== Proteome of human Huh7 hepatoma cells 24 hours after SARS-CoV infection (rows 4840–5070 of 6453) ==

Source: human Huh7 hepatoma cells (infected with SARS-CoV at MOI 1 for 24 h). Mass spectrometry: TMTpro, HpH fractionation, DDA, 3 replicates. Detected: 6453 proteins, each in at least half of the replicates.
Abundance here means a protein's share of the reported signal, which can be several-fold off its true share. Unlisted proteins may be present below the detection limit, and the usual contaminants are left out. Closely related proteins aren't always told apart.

  Serine/threonine-protein kinase 38-like (STK38L); 15 ppm
  COMM domain-containing protein 9 (COMMD9); 15 ppm
  Exosome complex component RRP45 (EXOSC9); 15 ppm
  Transmembrane protein 263 (TMEM263); 14 ppm
  BRCA1-A complex subunit RAP80 (UIMC1); 14 ppm
  Ras-associated and pleckstrin homology domains-containing protein 1 (RAPH1); 14 ppm
  Glutamine amidotransferase-like class 1 domain-containing protein 1 (GATD1); 14 ppm
  Calsyntenin-3 (CLSTN3); 14 ppm
  N-lysine methyltransferase SMYD2 (SMYD2); 14 ppm
  PAN2-PAN3 deadenylation complex catalytic subunit PAN2 (PAN2); 14 ppm
  Queuine tRNA-ribosyltransferase accessory subunit 2 (QTRT2); 14 ppm
  KN motif and ankyrin repeat domain-containing protein 2 (KANK2); 14 ppm
  C1GALT1-specific chaperone 1 (C1GALT1C1); 14 ppm
  TBC1 domain family member 24 (TBC1D24); 14 ppm
  Acyl-coenzyme A synthetase ACSM3, mitochondrial (ACSM3); 14 ppm
  Tyrosine-protein kinase Fyn (FYN); 14 ppm
  Testis development-related protein (TDRP); 14 ppm
  Coiled-coil domain-containing protein 175 (CCDC175); 14 ppm
  Vacuolar protein sorting-associated protein 54 (VPS54); 14 ppm
  E3 ubiquitin-protein ligase MARCHF5 (MARCHF5); 14 ppm
  E3 ubiquitin-protein ligase RNF123 (RNF123); 14 ppm
  Beta-1,3-glucosyltransferase (B3GLCT); 14 ppm
  Ras-related C3 botulinum toxin substrate 3 (RAC3); 14 ppm
  Membrane-bound acylglycerophosphatidylinositol O-acyltransferase MBOAT7 (MBOAT7); 14 ppm
  Geranylgeranyl transferase type-1 subunit beta (PGGT1B); 14 ppm
  Ectonucleoside triphosphate diphosphohydrolase 6 (ENTPD6); 14 ppm
  Smad nuclear-interacting protein 1 (SNIP1); 14 ppm
  Inactive ubiquitin thioesterase OTULINL (OTULINL); 14 ppm
  Ras-related protein Rab-28 (RAB28); 14 ppm
  Mitochondrial import inner membrane translocase subunit Tim21 (TIMM21); 14 ppm
  N-acetylaspartate synthetase (NAT8L); 14 ppm
  Calcium-binding and coiled-coil domain-containing protein 2 (CALCOCO2); 14 ppm
  Long-chain fatty acid transport protein 3 (SLC27A3); 14 ppm
  Ganglioside-induced differentiation-associated protein 1 (GDAP1); 14 ppm
  Autophagy-related protein 101 (ATG101); 14 ppm
  Cysteine-rich protein 2-binding protein (KAT14); 14 ppm
  Dol-P-Man:Man(7)GlcNAc(2)-PP-Dol alpha-1,6-mannosyltransferase (ALG12); 14 ppm
  Lysine-specific demethylase 5B (KDM5B); 14 ppm
  Aldo-keto reductase family 1 member B10 (AKR1B10); 14 ppm
  Acylphosphatase-2 (ACYP2); 14 ppm
  N-acetylglucosamine-1-phosphotransferase subunits alpha/beta (GNPTAB); 14 ppm
  HAUS augmin-like complex subunit 4 (HAUS4); 14 ppm
  Protein Hikeshi (HIKESHI); 14 ppm
  Thrombospondin-1 (THBS1); 14 ppm
  UPF0461 protein C5orf24 (C5orf24); 14 ppm
  Splicing factor 3B subunit 5 (SF3B5); 14 ppm
  THAP domain-containing protein 11 (THAP11); 14 ppm
  Mitogen-activated protein kinase 9 (MAPK9); 14 ppm
  Serine/threonine-protein kinase 3 (STK3); 14 ppm
  Zinc finger protein 143 (ZNF143); 14 ppm
  Endonuclease G, mitochondrial (ENDOG); 14 ppm
  Coiled-coil domain-containing protein 127 (CCDC127); 14 ppm
  Transmembrane protein 132A (TMEM132A); 14 ppm
  NFATC2-interacting protein (NFATC2IP); 14 ppm
  Contactin-associated protein 1 (CNTNAP1); 14 ppm
  Calcium-independent phospholipase A2-gamma (PNPLA8); 14 ppm
  Alsin (ALS2); 14 ppm
  Carbonic anhydrase 5A, mitochondrial (CA5A); 14 ppm
  Carnosine N-methyltransferase (CARNMT1); 14 ppm
  GTP cyclohydrolase 1 (GCH1); 14 ppm
  Vacuolar protein sorting-associated protein 37A (VPS37A); 14 ppm
  Histone deacetylase complex subunit SAP130 (SAP130); 14 ppm
  Carbonic anhydrase 12 (CA12); 14 ppm
  Heat shock factor protein 1 (HSF1); 14 ppm
  DCC-interacting protein 13-alpha (APPL1); 14 ppm
  Beta-1,3-galactosyl-O-glycosyl-glycoprotein beta-1,6-N-acetylglucosaminyltransferase 3 (GCNT3); 14 ppm
  Transforming acidic coiled-coil-containing protein 2 (TACC2); 14 ppm
  Serine/threonine-protein kinase MRCK alpha (CDC42BPA); 14 ppm
  Melanoma-associated antigen B2 (MAGEB2); 14 ppm
  Solute carrier family 25 member 36 (SLC25A36); 14 ppm
  Nesprin-2 (SYNE2); 14 ppm
  NF-X1-type zinc finger protein NFXL1 (NFXL1); 14 ppm
  Protein mono-ADP-ribosyltransferase PARP16 (PARP16); 14 ppm
  Protein CEBPZOS (CEBPZOS); 14 ppm
  Ras-related protein Rab-4B (RAB4B); 14 ppm
  Protein FAM13A (FAM13A); 14 ppm
  Nuclear factor 1 C-type (NFIC); 14 ppm
  Rho-related GTP-binding protein RhoB (RHOB); 14 ppm
  Probable thioesterase PNKD (PNKD); 14 ppm
  Glucose-induced degradation protein 8 homolog (GID8); 14 ppm
  Sodium/hydrogen exchanger 1 (SLC9A1); 14 ppm
  Ubiquitin-associated protein 1 (UBAP1); 14 ppm
  Innate immunity activator protein (INAVA); 14 ppm
  Glycogen synthase kinase-3 alpha (GSK3A); 14 ppm
  Phosphatidylserine synthase 2 (PTDSS2); 14 ppm
  Transmembrane protein 14C (TMEM14C); 14 ppm
  Transmembrane protein 179B (TMEM179B); 13 ppm
  Echinoderm microtubule-associated protein-like 3 (EML3); 13 ppm
  Glutathione S-transferase A1 (GSTA1); 13 ppm
  Vacuolar protein sorting-associated protein 4A (VPS4A); 13 ppm
  Ragulator complex protein LAMTOR5 (LAMTOR5); 13 ppm
  ERI1 exoribonuclease 3 (ERI3); 13 ppm
  Caspase-3 (CASP3); 13 ppm
  Epithelial splicing regulatory protein 2 (ESRP2); 13 ppm
  Diphosphoinositol polyphosphate phosphohydrolase 1 (NUDT3); 13 ppm
  Lysine-specific demethylase 4B (KDM4B); 13 ppm
  Coiled-coil and C2 domain-containing protein 1B (CC2D1B); 13 ppm
  DDB1- and CUL4-associated factor 5 (DCAF5); 13 ppm
  Ubiquitin-conjugating enzyme E2 A (UBE2A); 13 ppm
  Leucine-rich repeat-containing protein 20 (LRRC20); 13 ppm
  AF4/FMR2 family member 4 (AFF4); 13 ppm
  Membrane-associated guanylate kinase, WW and PDZ domain-containing protein 1 (MAGI1); 13 ppm
  Zinc finger MYND domain-containing protein 11 (ZMYND11); 13 ppm
  Isoamyl acetate-hydrolyzing esterase 1 homolog (IAH1); 13 ppm
  Baculoviral IAP repeat-containing protein 2 (BIRC2); 13 ppm
  UAP56-interacting factor (FYTTD1); 13 ppm
  Multivesicular body subunit 12A (MVB12A); 13 ppm
  WD repeat domain-containing protein 83 (WDR83); 13 ppm
  Programmed cell death protein 7 (PDCD7); 13 ppm
  E3 ubiquitin-protein ligase KCMF1 (KCMF1); 13 ppm
  Tissue factor pathway inhibitor (TFPI); 13 ppm
  Ran-binding protein 6 (RANBP6); 13 ppm
  HLA class I histocompatibility antigen, A alpha chain (HLA-A); 13 ppm
  Transmembrane protein 208 (TMEM208); 13 ppm
  Mesoderm-specific transcript homolog protein (MEST); 13 ppm
  Germinal-center associated nuclear protein (MCM3AP); 13 ppm
  Pleckstrin homology domain-containing family A member 2 (PLEKHA2); 13 ppm
  Pyruvate kinase PKLR (PKLR); 13 ppm
  Cerebral cavernous malformations 2 protein (CCM2); 13 ppm
  ARL14 effector protein (ARL14EP); 13 ppm
  RNA-binding motif, single-stranded-interacting protein 1 (RBMS1); 13 ppm
  UPF0235 protein C15orf40 (C15orf40); 13 ppm
  Trafficking protein particle complex subunit 5 (TRAPPC5); 13 ppm
  Ribonuclease P protein subunit p20 (POP7); 13 ppm
  Translocating chain-associated membrane protein 2 (TRAM2); 13 ppm
  Zinc finger protein 22 (ZNF22); 13 ppm
  Interferon-related developmental regulator 1 (IFRD1); 13 ppm
  Glucosamine 6-phosphate N-acetyltransferase (GNPNAT1); 13 ppm
  Ribonucleoside-diphosphate reductase subunit M2 B (RRM2B); 13 ppm
  Chromodomain Y-like protein (CDYL); 13 ppm
  Phospholipid scramblase 1 (PLSCR1); 13 ppm
  CREB-binding protein (CREBBP); 13 ppm
  Tropomyosin beta chain (TPM2); 13 ppm
  Phytanoyl-CoA hydroxylase-interacting protein-like (PHYHIPL); 13 ppm
  p53 and DNA damage-regulated protein 1 (PDRG1); 13 ppm
  Mitochondrial ubiquitin ligase activator of NFKB 1 (MUL1); 13 ppm
  Sideroflexin-2 (SFXN2); 13 ppm
  Ribonuclease P protein subunit p38 (RPP38); 13 ppm
  NADH dehydrogenase [ubiquinone] 1 alpha subcomplex subunit 3 (NDUFA3); 13 ppm
  mRNA-decapping enzyme 1A (DCP1A); 13 ppm
  Terminal uridylyltransferase 4 (TUT4); 13 ppm
  Sin3 histone deacetylase corepressor complex component SDS3 (SUDS3); 13 ppm
  Death-associated protein kinase 1 (DAPK1); 13 ppm
  Fatty acid desaturase 3 (FADS3); 13 ppm
  Sodium- and chloride-dependent taurine transporter (SLC6A6); 13 ppm
  E3 ubiquitin-protein ligase RNF13 (RNF13); 13 ppm
  Cyclic AMP-dependent transcription factor ATF-1 (ATF1); 13 ppm
  Ribonuclease P protein subunit p29 (POP4); 13 ppm
  Protein O-mannosyl-transferase 1 (POMT1); 13 ppm
  Junctional cadherin 5-associated protein (JCAD); 13 ppm
  NADH dehydrogenase [ubiquinone] 1 beta subcomplex subunit 7 (NDUFB7); 13 ppm
  Protein-S-isoprenylcysteine O-methyltransferase (ICMT); 13 ppm
  Transmembrane protein 176B (TMEM176B); 13 ppm
  TGF-beta receptor type-1 (TGFBR1); 13 ppm
  Zinc finger protein 24 (ZNF24); 13 ppm
  NTF2-related export protein 1 (NXT1); 13 ppm
  Arylsulfatase A (ARSA); 13 ppm
  Eukaryotic translation initiation factor 4E transporter (EIF4ENIF1); 13 ppm
  Dimethylglycine dehydrogenase, mitochondrial (DMGDH); 13 ppm
  O-phosphoseryl-tRNA(Sec) selenium transferase (SEPSECS); 13 ppm
  Cerebellar degeneration-related protein 2 (CDR2); 13 ppm
  Adenylate cyclase type 9 (ADCY9); 13 ppm
  Protein prenyltransferase alpha subunit repeat-containing protein 1 (PTAR1); 13 ppm
  Inhibitor of nuclear factor kappa-B kinase subunit beta (IKBKB); 13 ppm
  Ceramide synthase 4 (CERS4); 13 ppm
  Protein lin-54 homolog (LIN54); 13 ppm
  All-trans retinoic acid-induced differentiation factor (ATRAID); 13 ppm
  RNA-binding protein Nova-1 (NOVA1); 13 ppm
  Probable E3 ubiquitin-protein ligase HERC4 (HERC4); 13 ppm
  Laminin subunit beta-2 (LAMB2); 13 ppm
  Bridge-like lipid transfer protein family member 2 (BLTP2); 13 ppm
  LysM and putative peptidoglycan-binding domain-containing protein 3 (LYSMD3); 13 ppm
  Sal-like protein 2 (SALL2); 13 ppm
  Biogenesis of lysosome-related organelles complex 1 subunit 2 (BLOC1S2); 13 ppm
  Neuronal calcium sensor 1 (NCS1); 13 ppm
  Bridge-like lipid transfer protein family member 3A (BLTP3A); 13 ppm
  Splicing factor, arginine/serine-rich 19 (SCAF1); 13 ppm
  UDP-galactose translocator (SLC35A2); 13 ppm
  SUZ RNA-binding domain-containing (SZRD1); 13 ppm
  FYVE and coiled-coil domain-containing protein 1 (FYCO1); 13 ppm
  Abl interactor 2 (ABI2); 13 ppm
  Rap guanine nucleotide exchange factor 2 (RAPGEF2); 13 ppm
  UBX domain-containing protein 6 (UBXN6); 13 ppm
  Cathepsin L2 (CTSV); 13 ppm
  Ubiquitin-conjugating enzyme E2 R2 (UBE2R2); 13 ppm
  Mitochondrial potassium channel ATP-binding subunit (ABCB8); 13 ppm
  Mitogen-activated protein kinase 8 (MAPK8); 13 ppm
  Trafficking protein particle complex subunit 4 (TRAPPC4); 13 ppm
  Zinc finger and BTB domain-containing protein 7B (ZBTB7B); 13 ppm
  Serine dehydratase-like (SDSL); 13 ppm
  Leucine zipper transcription factor-like protein 1 (LZTFL1); 12 ppm
  Cyclin-dependent kinase 17 (CDK17); 12 ppm
  TBC1 domain family member 23 (TBC1D23); 12 ppm
  Ribosomal protein eL42-like (RPL36AL); 12 ppm
  Transcription factor SOX-13 (SOX13); 12 ppm
  Inositol 1,4,5-trisphosphate-gated calcium channel ITPR1 (ITPR1); 12 ppm
  Harmonin (USH1C); 12 ppm
  Ubiquitin/ISG15-conjugating enzyme E2 L6 (UBE2L6); 12 ppm
  Aftiphilin (AFTPH); 12 ppm
  Guanylate-binding protein 2 (GBP2); 12 ppm
  Divergent protein kinase domain 2A (DIPK2A); 12 ppm
  MAP/microtubule affinity-regulating kinase 3 (MARK3); 12 ppm
  Non-structural maintenance of chromosomes element 3 homolog (NSMCE3); 12 ppm
  Signal peptide peptidase-like 2A (SPPL2A); 12 ppm
  Monocarboxylate transporter 10 (SLC16A10); 12 ppm
  Tubulin alpha-1A chain (TUBA1A); 12 ppm
  Lon protease homolog 2, peroxisomal (LONP2); 12 ppm
  N-alpha-acetyltransferase 30 (NAA30); 12 ppm
  GDP-L-fucose synthase (GFUS); 12 ppm
  Biogenesis of lysosome-related organelles complex 1 subunit 4 (BLOC1S4); 12 ppm
  Protein FAM234A (FAM234A); 12 ppm
  Transmembrane and coiled-coil domains protein 1 (TMCC1); 12 ppm
  Glycolipid transfer protein (GLTP); 12 ppm
  Nuclear receptor subfamily 6 group A member 1 (NR6A1); 12 ppm
  N-acetyltaurine hydrolase (PTER); 12 ppm
  RNA binding motif protein, X-linked-like-1 (RBMXL1); 12 ppm
  Dolichol-phosphate mannosyltransferase subunit 3 (DPM3); 12 ppm
  Glycogen [starch] synthase, liver (GYS2); 12 ppm
  mRNA decay activator protein ZFP36L2 (ZFP36L2); 12 ppm
  Centrosomal protein of 192 kDa (CEP192); 12 ppm
  Nicotinamide N-methyltransferase (NNMT); 12 ppm
  Nuclear prelamin A recognition factor (NARF); 12 ppm
  Semaphorin-4C (SEMA4C); 12 ppm
  WD repeat-containing protein 44 (WDR44); 12 ppm
  Krueppel-like factor 16 (KLF16); 12 ppm
  Peroxisomal membrane protein PMP34 (SLC25A17); 12 ppm
  STING ER exit protein (STEEP1); 12 ppm
  Rho-related GTP-binding protein RhoF (RHOF); 12 ppm
  Tetratricopeptide repeat protein 28 (TTC28); 12 ppm
  Acylphosphatase-1 (ACYP1); 12 ppm
  Probable helicase senataxin (SETX); 12 ppm